## S-Succinylcysteine

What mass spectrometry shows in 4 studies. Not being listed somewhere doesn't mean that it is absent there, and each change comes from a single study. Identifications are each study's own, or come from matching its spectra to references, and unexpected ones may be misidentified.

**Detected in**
  jejunum lumen (Homo sapiens) [1 study]
  urine (Homo sapiens) [1 study]
  cecal contents (Mus musculus) [1 study]
  cecal contents (Mus musculus with Eggerthella lenta) [1 study]
  large intestine contents (Mus musculus) [1 study]
  large intestine contents (Mus musculus with Eggerthella lenta) [1 study]
  small intestine contents (Mus musculus) [1 study]
  small intestine contents (Mus musculus with Eggerthella lenta) [1 study]
  small intestine lumen (microbial community with Homo sapiens) [1 study]

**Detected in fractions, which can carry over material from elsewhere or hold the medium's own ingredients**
  cultured cells, culture medium (Eggerthella lenta) [1 study]